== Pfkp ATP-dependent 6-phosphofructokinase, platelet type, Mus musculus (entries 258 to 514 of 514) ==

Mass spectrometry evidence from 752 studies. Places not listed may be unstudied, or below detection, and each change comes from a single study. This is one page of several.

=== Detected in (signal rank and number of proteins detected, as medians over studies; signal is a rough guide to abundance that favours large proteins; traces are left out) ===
- reticulocytes: #1300 of 2000 (1 study)
- late 2-cell embryo: #2100 of 5200 (2 studies)
- CLU177 cells: #1900 of 4100 (1 study)
- granulosa cells: #1700 of 3200 (1 study)
- ovary: #2500 of 6900 (2 studies, 1400 to 3500)
- fetal liver HSPCs: #1700 of 3300 (1 study)
- Y1 cells: #1700 of 3400 (1 study)
- ear dermis: #1300 of 2000 (1 study)
- late 1-cell embryo: #2200 of 5200 (2 studies, 2200 to 2300)
- splenic red pulp macrophages: #2600 of 6400 (1 study)
- sublingual gland: #2000 of 3900 (1 study)
- mIMCD-3 cells: #2400 of 5100 (2 studies, 2200 to 2600)
- Paneth cells: #2300 of 4600 (1 study)
- pancreas: #2900 of 7400 (2 studies, 2600 to 3300)
- glomerulus: #2600 of 6100 (3 studies, 930 to 3300)
- MII oocytes: #2500 of 5200 (2 studies)
- soleus muscle: #2400 of 4900 (2 studies, 1500 to 3300)
- kidney medullary cells: #2400 of 4200 (1 study)
- mammary xenograft tumor (Homo sapiens with Mus musculus): #3400 of 8100 (1 study)
- primary myoblasts: #2800 of 5000 (2 studies, 2200 to 3300)
- preCFU-E bone marrow progenitors: #2600 of 4400 (1 study)
- Paneth cells (Mus musculus with Salmonella enterica): #2700 of 4600 (1 study)
- glomerular endothelial cells: #2600 of 4000 (1 study)
- inhibitory forebrain neurons: #2500 of 3800 (1 study)
- liver: #3500 of 6800 (21 studies, middle half 2400 to 4100)
- hepatoma cells: #4000 of 8600 (1 study)
- spinal cord stem cell cultures: #3800 of 7700 (1 study)
- embryo: #3200 of 5400 (2 studies, 2700 to 3700)
- muscle stem cells: #3400 of 5900 (2 studies, 2400 to 4500)
- preMegE bone marrow progenitors: #2900 of 4200 (1 study)
- small cell lung cancer cells: #3500 of 5700 (1 study)
- spermatocytes: #4200 of 7000 (1 study)
- AML12 cells: #3800 of 5800 (2 studies, 2700 to 4900)
- neural stem cells: #4100 of 6500 (2 studies, 2800 to 5500)
- somites: #4500 of 7800 (1 study)
- posterior presomitic mesoderm: #4600 of 7800 (1 study)
- anterior presomitic mesoderm: #4800 of 7800 (1 study)

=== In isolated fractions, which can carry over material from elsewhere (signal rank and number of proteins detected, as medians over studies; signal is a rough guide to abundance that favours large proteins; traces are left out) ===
- cerebral cortex, cytosol: #120 of 8200 (1 study)
- hippocampus, cytosol: #120 of 7800 (1 study)
- retina photoreceptor segments, photoreceptor segments: #89 of 3000 (1 study)
- MH-S cells, extracellular vesicles: #130 of 4300 (1 study)
- retina, membranes: #120 of 2600 (2 studies, 86 to 160)
- retina outer nuclear layer, outer nuclear layer: #150 of 3200 (1 study)
- striatum, synaptosomes: #230 of 7800 (1 study)
- hippocampus, FACS-sorted mossy fiber synaptosomes: #140 of 2400 (1 study)
- cerebral cortex, synaptosomes: #230 of 6400 (2 studies, 210 to 250)
- cortical neuron neurites, neurites: #200 of 4500 (1 study)
- urinary bladder, integral membranes: #130 of 1800 (1 study)
- spinal cord, insoluble fraction: #190 of 3800 (1 study)
- striatum, crude synaptosomes: #91 of 830 (1 study)
- striatum synaptosomes, synaptosomes: #180 of 2500 (1 study)
- brain, membranes: #230 of 3900 (3 studies, 130 to 530)
- cerebral cortex, synaptoneurosomes: #270 of 5500 (2 studies, 160 to 380)
- brain, synaptic vesicles: #210 of 3100 (1 study)
- brain, synaptoneurosomes: #260 of 4300 (1 study)
- intestinal organoids, mitochondria: #230 of 2700 (1 study)
- intestine, integral membranes: #200 of 1900 (1 study)
- hippocampus, autophagic vesicles: #200 of 1800 (1 study)
- astrocytes, culture medium: #280 of 3400 (1 study)
- bone marrow, cytoplasm: #410 of 7300 (1 study)
- hippocampus, soluble fraction: #190 of 1500 (1 study)
- C2C12 cells, cytoplasm: #430 of 6900 (1 study)
- synaptosomes: #260 of 2300 (2 studies, 260 to 270)
- heart left ventricle, soluble fraction: #410 of 5500 (1 study)
- cytotoxic T cells, extracellular vesicles: #180 of 1100 (2 studies, 150 to 220)
- cerebellar neurons, axons: #190 of 1100 (1 study)
- forebrain, integral membranes: #260 of 1900 (1 study)
- E0771 LM2 cells, plasma membrane: #350 of 3300 (1 study)
- brain, synaptosomes: #260 of 1800 (1 study)
- T-cell blasts, T-cell immunological synaptosomes: #360 of 3300 (1 study)
- brain, extracellular vesicles: #290 of 2100 (3 studies, 140 to 700)
- striatum, synaptic membranes: #330 of 2700 (2 studies, 220 to 430)
- cortical neuron soma, soma: #490 of 5800 (1 study)
- brain endothelial cells, extracellular vesicles: #460 of 4900 (1 study)
- hippocampus, synaptic membranes: #370 of 2900 (1 study)
- stem cells, chromatin: #480 of 4300 (1 study)
- frontal cortex, synaptosomes: #400 of 2800 (1 study)
- embryonic stem cells, nucleus: #490 of 4200 (1 study)
- brain, mitochondria: #410 of 2700 (2 studies, 390 to 430)
- cerebellum, synaptic membranes: #450 of 3000 (1 study)
- prefrontal cortex, synaptic membranes: #450 of 3100 (1 study)
- hippocampus, synaptosomes: #520 of 3900 (6 studies, 290 to 700)
- embryonic fibroblasts, cytoplasm: #390 of 2000 (1 study)
- small intestine, extracellular vesicles: #270 of 900 (1 study)
- brain and spinal cord, myelin: #600 of 4400 (1 study)
- hippocampus, P2 membrane fraction: #480 of 2900 (1 study)
- inferior colliculus, synaptosome-enriched P2 fraction: #640 of 4700 (1 study)
- induced regulatory T cells, cell surface: #460 of 2400 (1 study)
- embryonic stem cells, cytosol: #580 of 3300 (1 study)
- cortical neurons, membranes: #460 of 2100 (1 study)
- T-cell blasts, exosomes: #600 of 3100 (1 study)
- testis, 80S ribosomes: #410 of 1400 (1 study)
- heart, decellularized extracellular matrix: #580 of 2600 (1 study)
- primary myoblasts, cytoplasm: #720 of 3800 (1 study)
- heart, membranes: #970 of 4900 (1 study)
- brain, nucleus: #840 of 3100 (1 study)
- brown adipose tissue, mitochondria: #1100 of 4300 (1 study)
- embryonic stem cells, nuclear extract: #1000 of 3800 (1 study)
- bone marrow neutrophils, neutrophil extracellular traps: #1300 of 4600 (1 study)
- brain microvessels, microvascular fragments: #2000 of 9100 (1 study)
- gonadal white adipocytes, culture medium: #2000 of 6900 (1 study)
- embryonic stem cells, chromatin: #2100 of 7900 (1 study)
- bone marrow, membranes: #2300 of 8500 (1 study)

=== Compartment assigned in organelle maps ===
- cytosol: RAW264.7 cells
- cytoplasm: liver

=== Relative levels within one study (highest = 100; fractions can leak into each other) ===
- brain 100, kidney 23, liver 8
- thymus 100, spleen 87, lung 38, kidney 2
- 8-cell embryo 100, late 2-cell embryo 100, 4-cell embryo 97, late 1-cell embryo 92, down to blastocyst 34
- BV-2 cells 100, cultured microglia 23, microglia 11
- brain 100, kidney 25, liver 15
- brain 100, heart 68, small intestine 62, stomach 40, down to liver 3
- dorsal spinal cord 100, sciatic nerve 52, paw skin 48, dorsal root ganglion 45
- rod photoreceptors 100, retina 77, cone photoreceptors 35

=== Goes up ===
- Lactobacillus reuteri lysate vs untreated, day 8 of differentiation, in 3T3-L1 adipocytes differentiated in culture: 1.7x (n=4)
- trametinib plus nintedanib (3 days) vs untreated, in secreted proteins in concentrated culture supernatant of mouse 9091 pancreatic cancer cells: 2x (n=3)
- LPS + IL-4 stimulation vs naive, in primary B cells from mouse lymph nodes, activated in culture: 1.9x (n=3)
- activated vs naive, in primary B cells from mouse lymph nodes: 3x (n=3)
- TLR9 ligand added vs none, in wild-type B cells stimulated with anti-IgM and anti-CD40, in splenic CD23+ B cells from mice, purified and stimulated in vitro: 1.9x (n=4)
- TLR9 ligand added vs none, in Rock1 knockout B cells stimulated with anti-IgM and anti-CD40, in splenic CD23+ B cells from mice, purified and stimulated in vitro: 1.9x (n=4)
- anti-CD40 (40 h) vs naive, in B cells purified from lymph nodes of adult C57BL/6 mice: 1.5x (n=3)
- anti-CD40 + IL-4 (40 h) vs naive, in B cells purified from lymph nodes of adult C57BL/6 mice: 3x (n=3)
- anti-IgM (40 h) vs naive, in B cells purified from lymph nodes of adult C57BL/6 mice: 4.2x (n=3)
- anti-IgM + anti-CD40 (40 h) vs naive, in B cells purified from lymph nodes of adult C57BL/6 mice: 6.3x (n=3); this study has 2 more such comparisons
- FOXO inhibitor vs none, both under mTOR inhibitor for 5 days, in single pre-implantation mouse embryos: 2.1x (n=4)
- leukemia with heterozygous mutant IL7R vs control pro/pre-B cells, in sorted CD45-intermediate B220-intermediate IgM-negative pro- and pre-B cell precursors from bone marrow of mice: 2.1x (n=3)
- 4 weeks vs 1 week of age, in brain of C57BL/6J mice: 5x (n=9)
- 24 h starvation vs untreated, in cultured Kras-driven mouse cancer cells (PMXS vector control line): 1.4x (n=3)
- CD3/CD28 stimulation for 48 h vs not stimulated, Foxk1 knockout, in CD8+ T cells from wild-type mice: 1.7x (n=4)
- day 3 vs day 0 of reprogramming, wild-type, in mouse embryonic fibroblasts and early iPSC colonies during reprogramming with Yamanaka factors: 2.7x (n=3)
- day 3 vs day 0 of reprogramming, CYLD-deficient, in mouse embryonic fibroblasts and early iPSC colonies during reprogramming with Yamanaka factors: 3.3x (n=3)
- CHIR99021 only (PD0325901 withdrawn) for 3 days vs 2iL, in mouse E14Tg2a embryonic stem cells: 1.7x (n=3)
- hypoxia (2% O2, 48 h) vs normoxia (20% O2), in mouse E14 embryonic stem cells cultured without feeders: 3x (n=2)
- hypoxia (2% O2, 7 days) vs normoxia (20% O2), in mouse E14 embryonic stem cells cultured without feeders: 4.6x (n=2)
- medium from Atg7 knockout adipocytes vs medium from wild type adipocytes, both on high-fat diet, in medium conditioned for 24 h by gonadal white adipose tissue adipocytes from high-fat-diet-fed mice: 1.7x (n=4)
- heterozygous Chchd10 mutant knock-in vs wild type, in heart tissue of mice: 2.9x (n=4)
- cardiac-specific Cox10 knockout vs wild type, in heart of young mice: 1.5x (n=5)
- AAV wild-type Rbm20 vs PBS, in wild-type mice, in hearts of mice: 1.6x (n=4)
- desmin knock-out vs wild type, in left ventricular cardiac tissue of six-month-old mice: 1.7x (n=5)
- Rbm20 P635L knock-in vs wild type, in NP-40 soluble fraction of left ventricles of 14-17 week old mice: 1.4x (n=6)
- Rbm20 R636Q knock-in vs wild type, in NP-40 soluble fraction of left ventricles of 14-17 week old mice: 1.3x (n=6)
- differentiated enterocyte-like state (Wnt inhibition with IWP-2) vs crypt-like state (Wnt stimulation with CHIR99021), in mini-gut organoids grown from mouse Lgr5+ intestinal stem cells in Matrigel: 1.7x (n=3)
- differentiated (Wnt inhibition, IWP-2) vs crypt-like (Wnt stimulation, CHIR99021), in mini-gut organoids grown in Matrigel from mouse Lgr5+ intestinal stem cells: 1.8x (n=3)
- 4 weeks vs 1 week of age, in kidney of C57BL/6J mice: 2.3x (n=10)
- ethanol vs untreated, in Bbs4 knockout cells, in mouse kidney medullary (KM) cells: 2.1x (n=3)
- Slc33a1 knockout with empty vector vs Slc33a1 cDNA add-back, in Slc33a1 knockout KPK mouse lung cancer cells: 1.5x (n=3)
- polypharmacy vs control, old males, in left ventricle of old male C57BL/6JArc mice: 1.6x (n=7)
- high-fat diet, L-NAME and chronic hypoxia vs standard chow diet, in left ventricle of adult mice: 1.5x (n=5)
- AML1-ETO-driven vs MLL-AF9-driven leukemia, in leukemia stem cell-enriched GFP+Kit+ bone marrow cells from mice transplanted with LSK cells transduced with an oncogene: 2.5x (n=4)
- CDAHFD vs regular chow, in liver of mice: 1.7x (n=6)
- CCl4 vs olive oil control, in liver of male C57BL/6 mice: 1.8x (n=3)
- hepatocyte Tsc1 knockout vs wild type, in livers of adult female mice after 24 h fasting: 1.5x (n=4)
- hepatocyte Tsc1 knockout with RagA GTP vs wild type, in livers of adult female mice after 24 h fasting: 1.7x (n=4)
- advanced NASH (fibrotic) vs normal, in liver of mice: 2.6x (n=8)
- liver-specific Lonp1 knockout vs wild type, in liver of mice: 4.2x (n=3)
- hepatocyte-specific Atg7 knockout vs control, in cytoplasmic fraction of livers from 3-month-old C57BL/6 mice: 6.9x
- hepatocyte Atg7 knockout with p62 S351A vs control, in cytoplasmic fraction of livers from 3-month-old C57BL/6 mice: 5.3x
- Neisseria OMVs (50 µg/mL, 24 h) vs PBS, in mouse macrophages in culture: 1.6x (n=3)
- IgE and IL-4 vs untreated, in cultured primary mouse mast cells: 1.6x (n=4)
- osmotic stress (sucrose 450 mosm/L, 24 h) vs control medium, both mock transfected, in mouse embryonic fibroblast (MEF) cells: 1.7x (n=5)
- osmotic stress (sucrose 450 mosm/L, 24 h) vs control medium, both Bpgm knockdown, in mouse embryonic fibroblast (MEF) cells: 1.6x (n=5)
- anoxia vs normoxia, both in soft collagen matrix, in NIH 3T3 mouse fibroblasts embedded in 3D collagen type I matrices: 3.5x (n=3)
- anoxia vs normoxia, both in stiff collagen matrix, in NIH 3T3 mouse fibroblasts embedded in 3D collagen type I matrices: 2.9x (n=3)
- postnatal day 15 vs day 10, in oocytes isolated from mouse ovaries: 2.4x (n=6)
- beta-cell Vps41 knockout vs floxed control, in pancreatic islets of female mice: 3.3x (n=3)
- DMXAA (4 h) vs DMSO, in serum-free conditioned medium of mouse RAW264.7 macrophage cells: 2.8x (n=3)
- IFN-γ activation vs resting, in phagosomes isolated from RAW264.7 mouse macrophages: 5.9x (n=3)
- high-fat diet, L-NAME and chronic hypoxia vs standard chow diet, in right ventricle of adult mice: 2x (n=4)
- chronic hypoxia vs standard chow diet (normoxia), in right ventricle of adult mice: 1.9x (n=4)
- chronic hypoxia added to high-fat diet and L-NAME vs high-fat diet and L-NAME alone, in right ventricle of adult mice: 1.7x (n=5)
- round spermatids vs late diplotene spermatocytes, in sorted male germ cells from mouse testis: 1.5x (n=3)
- zygotene vs leptotene spermatocytes, in sorted male germ cells from mouse testis: 1.9x (n=3)
- early diplotene vs late pachytene spermatocytes, in sorted male germ cells from mouse testis: 2.7x (n=3)
- 4 weeks vs 1 week of age, in spleen of C57BL/6J mice: 2.3x (n=10)
- activated (CD11a-positive) vs control (CD11a-negative) CD4+ T cells, in wild-type mice, in flow-sorted splenic CD4+ T cells from Plasmodium chabaudi-infected mice at day 6 of infection: 2.2x (n=3)
- activated (CD11a-positive) vs control (CD11a-negative) CD4+ T cells, in P2rx7 knockout mice, in flow-sorted splenic CD4+ T cells from Plasmodium chabaudi-infected mice at day 6 of infection: 2.2x (n=3)
- cold (5 °C) vs thermoneutral (30 °C), 3 weeks, in subcutaneous white adipose tissue of male C57BL/6J mice: 1.6x (n=5)
- 5% protein vs 20% protein diet, both high-carbohydrate, wild type, in white adipose tissue of mice: 1.6x (n=4)

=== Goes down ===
- angiotensin II infusion vs saline, in aorta segments of adult male Ldlr-/- mice: 1.6x (n=48)
- high-fat diet vs regular chow diet, 6 months, in aorta of Ldlr-deficient mice: 1.5x (n=4)
- rapamycin vs no rapamycin, both with anti-IgM + anti-CD40 + IL-4, in primary B cells from mouse lymph nodes, activated in culture: 2.5x (n=3)
- 12 weeks high-fat diet vs chow diet, in wild type, in brown adipose tissue of mice: 1.5x (n=4)
- Zbed6 knockout vs wild type, in C2C12 mouse myoblast cells: 2.7x
- CD3/CD28 activation for 48 h vs non-stimulated, empty vector, in primary CD4+ T cells from mice transduced with an empty vector: 1.5x (n=4)
- NAE1 knockout vs wild type, in activated CD8+ T cells from mice: 1.7x (n=4)
- wild-type C. rodentium-attached cells (6 dpi) vs uninfected, in EpCAM+ colonic epithelial cells sorted from distal colon of C57BL/6 mice: 1.8x (n=3)
- CRM12 C. rodentium-attached cells (6 dpi) vs uninfected, in EpCAM+ colonic epithelial cells sorted from distal colon of C57BL/6 mice: 1.9x (n=3)
- Beng50 vs untreated, wild-type cells, in cultured mouse cells with wild-type ZNG1: 1.8x (n=4)
- CYLD-deficient vs wild-type, day 3 of reprogramming, in mouse embryonic fibroblasts and early iPSC colonies during reprogramming with Yamanaka factors: 1.6x (n=3)
- CYLD-deficient vs wild-type, day 4 of reprogramming, in mouse embryonic fibroblasts and early iPSC colonies during reprogramming with Yamanaka factors: 1.6x (n=3)
- 48 h of epiblast-like cell induction vs untreated, in mouse embryonic stem cells (E14TG2a) differentiated towards epiblast-like cells: 1.9x (n=4)
- 72 h of epiblast-like cell induction vs untreated, in mouse embryonic stem cells (E14TG2a) differentiated towards epiblast-like cells: 4.5x (n=4)
- serum/LIF steady state vs 2iL ground state, in mouse E14Tg2a embryonic stem cells: 1.5x (n=3)
- epiblast-like stem cells (72 h) vs 2iL ground state, in mouse E14Tg2a embryonic stem cells: 2.3x (n=3)
- 2i + LIF medium vs serum + LIF medium, in 46C mouse embryonic stem cells: 1.6x (n=2)
- epiblast-like cells (48 h differentiation) vs naive embryonic stem cells, both wild type, in epiblast-like cells differentiated for 48 h from mouse J1 embryonic stem cells vs naive mouse J1 embryonic stem cells cultured in 2i/LIF: 2.2x (n=3)
- 50 nM rapamycin (40 h) vs DMSO in control cells, in mouse EPP2 pancreatic cancer cells with doxycycline-induced Cas9: 1.8x (n=5)
- 48 h vs 0 h, in mouse embryonic stem cell-derived gastruloids: 2.3x (n=3)
- 72 h vs 0 h, in mouse embryonic stem cell-derived gastruloids: 5.8x (n=3)
- 96 h vs 0 h, in mouse embryonic stem cell-derived gastruloids: 7.3x (n=3)
- 120 h vs 0 h, in mouse embryonic stem cell-derived gastruloids: 6.2x (n=3)
- LPS (6 h) vs untreated, in MARCKS knockout cells, in immortalized mouse macrophages with CRISPR MARCKS knockout: 1.9x (n=3)
- LPS (24 h) vs untreated, in MARCKS knockout cells, in immortalized mouse macrophages with CRISPR MARCKS knockout: 1.7x (n=3)
- NPLC0393 vs no NPLC0393, both with CCl4, in liver of male C57BL/6 mice: 1.4x (n=3)
- MARCH1 overexpression vs control vector, in cell-surface proteins captured from mouse M1 myeloid leukemia cells: 1.5x (n=5)
- tirapazamine-resistant subline (kept in 5 µM tirapazamine) vs parental line, in mouse MH22a hepatoma cells: 1.5x (n=3)
- 8F mini-oocytes (day 21) vs in vivo fully grown oocytes, in oocyte-like cells (mini-oocytes) induced in culture from mouse embryonic stem cells vs fully grown oocytes collected from ovaries of mice: 2.4x (n=3)
- rd10 retinal degeneration vs wild type, in retinas of young adult C57BL/6J mice raised in the dark until P28 then in cyclic light: 1.8x (n=6)
- smooth muscle-specific LRP1 knockout vs wild type, in superior mesenteric artery of 14-week-old mice: 2.3x (n=4)
- human aromatase overexpression (AROM+) vs wild type, in testis of 11-month-old male mice: 1.8x (n=3)
- Mov10l1 conditional knockout vs littermate control, in testes of adult mice: 2.1x (n=5)
- NHWD870 (4 mg/kg, 3 weeks) vs untreated, in testis of six-week-old male C57 mice: 1.7x (n=3)

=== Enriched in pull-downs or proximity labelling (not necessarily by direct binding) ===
- anti-RBM5 mouse antibody pull-down vs no-antibody control, R6/2 model, in brain tissue of wild-type and R6/2 Huntington's disease model mice, co-immunoprecipitation: quantified only in HD RBM5 mouse Ab (n=4)
- anti-gephyrin DARPin-hFc 27G2 pull-down vs control DARPin E3_5-hFc pull-down, in pull-downs with anti-gephyrin or control binders from cortex and hippocampus lysates of adult C57BL/6J mice: quantified only in DARPin 27G2 (n=3, technical repeats)
- CD6-Strep-tag pull-down vs untagged wild-type control, both treated 300 s with pervanadate, in Strep-Tactin pull-downs from long-term expanded primary CD4+ T cells of C57BL/6 mice: 3x (n=9)
- CD5-OST pull-down vs wild-type control pull-down, not stimulated, in Strep-Tactin pull-downs from short-term expanded primary CD4+ T cells of mice: 2.7x (n=3)
- CD5-OST pull-down vs wild-type control pull-down, anti-CD3 and anti-CD4 stimulation for 30 s, in Strep-Tactin pull-downs from short-term expanded primary CD4+ T cells of mice: 6.3x (n=3)
- CD5-OST pull-down vs wild-type control pull-down, anti-CD3 and anti-CD4 stimulation for 120 s, in Strep-Tactin pull-downs from short-term expanded primary CD4+ T cells of mice: 3.7x (n=3)
- CD5-OST pull-down vs wild-type control pull-down, anti-CD3 and anti-CD4 stimulation for 300 s, in Strep-Tactin pull-downs from short-term expanded primary CD4+ T cells of mice: 4.2x (n=3)
- TUBA4A pull-down vs GFP alone, in affinity pull-downs from cultured mouse cells: 2.2x (n=8)
- ATG7(2) pull-down vs empty vector pull-down, in anti-FLAG pull-downs from Atg7 knockout mouse embryonic fibroblasts: 5.1x (n=3)
- TET1 pull-down from wild-type cells vs Tet1 knockout cells, in anti-TET1 ChIP-MS pull-downs from mouse embryonic stem cells grown in serum plus LIF: 4.9x (n=3)
- APEX2 labeling vs APEX2-negative control, in streptavidin pull-downs from medial forebrain bundle of adult mice with APEX2 expressed in dopaminergic neurons: 3.1x (n=4)
- anti-DDX41 pull-down from wild-type vs IgG control pull-down, in anti-DDX41 or IgG immunoprecipitates from mouse retina: 2.3x (n=4)
- APEX2 labeling vs APEX2-negative control, in streptavidin pull-downs from striatum of adult mice with APEX2 expressed in dopaminergic neurons: 8.8x (n=4)
- APEX2 labeling vs APEX2-negative control, in streptavidin pull-downs from ventral midbrain of adult mice with APEX2 expressed in dopaminergic neurons: 4.7x (n=4)

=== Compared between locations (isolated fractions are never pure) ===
- MoVes vs large EVs, in extracellular vesicles from mouse 4T1 breast cancer cells: 4.5x lower (n=3)
- brain capillary fraction vs whole brain lysate, in Mus musculus: 2.6x lower (n=4)
- isolated brain endothelial cells vs full brain tissue, in Mus musculus: 4.4x lower (n=4)
- cerebellum vs frontal cortex, in Mus musculus: 1.8x lower (n=8)
- tuft cells vs secretory progenitors and deep crypt secretory cells, in Mus musculus: 3.3x higher (n=3)
- distal vs proximal colon epithelium, in Mus musculus: 1.7x higher (n=4)
- dorsal spinal cord vs dorsal root ganglia, in Mus musculus: 2.2x higher (n=6)
- BFP-positive vs reporter-negative cells, in FACS-sorted cells from mouse embryonic stem cell-derived gastruloids: 33x higher (n=3)
- crypt region (Paneth cell-enriched) vs smooth muscle, in laser-capture microdissected regions of mouse small intestine: 26x lower (n=3)
- villi vs crypts, both pair-fed, in Mus musculus: 1.9x higher (n=7)
- kidney vs brain, in Mus musculus: 4.5x lower (n=2)
- kidney vs brain, in Mus musculus: 4.1x lower (n=2)
- kidney vs liver, ZT4, in Mus musculus nuclear extract: 7.4x higher (n=3)
- kidney vs liver, ZT7, in Mus musculus nuclear extract: 4.9x higher (n=3)
- kidney vs liver, ZT10, in Mus musculus nuclear extract: 17x higher (n=3)
- abscess vs cortex, 4 days post infection, in Mus musculus: 2.8x higher (n=3)
- left atrium vs left ventricle, in heart tissue of mice: 1.5x lower (n=3)
- Lgr5-high cells vs Lgr5-low cells, in Mus musculus: 2.1x lower (n=12)
- liver vs brain, in Mus musculus: 13x lower (n=2)
- liver vs brain, in Mus musculus: 6.6x lower (n=2)
- lung vs kidney, in Mus musculus: 13x higher (n=3)
- lung vs liver, ZT7, in Mus musculus nuclear extract: 6.9x higher (n=3)
- lung vs liver, ZT10, in Mus musculus nuclear extract: 6x higher (n=3)
- mesangial cells vs endothelial cells, in Mus musculus: 1.5x lower (n=5)
- pDC vs cDC1, in Mus musculus: 1.5x lower (n=4)
- outer nuclear layer vs photoreceptor segments, in control mice, in Mus musculus: 1.8x lower (n=6)
- exosomes vs parental cell lysate, in Mus musculus T-cell blasts: 1.6x lower (n=3)
- exosomes vs parental cell lysate, in Mus musculus T-cell blasts: 1.5x lower (n=3)
- telencephalon vs cerebellum, in Mus musculus: 1.6x higher (n=4)

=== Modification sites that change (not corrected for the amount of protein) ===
- K687 lactylation (Q9WUA3): severe AKI day 7 vs control, in kidney of mice: 3.2x lower (n=3)
- S772 phosphorylation (Q9WUA3): HBSS starvation (1 h) vs fed DMEM, in ULK1-re-expressing cells, in ULK1/ULK2 double knockout mouse embryonic fibroblasts: 1.5x higher (n=5)
- S772 phosphorylation (Q9WUA3): human ULK1 re-expression vs vector control, both starved in HBSS, in ULK1/ULK2 double knockout mouse embryonic fibroblasts: 5.3x higher (n=5)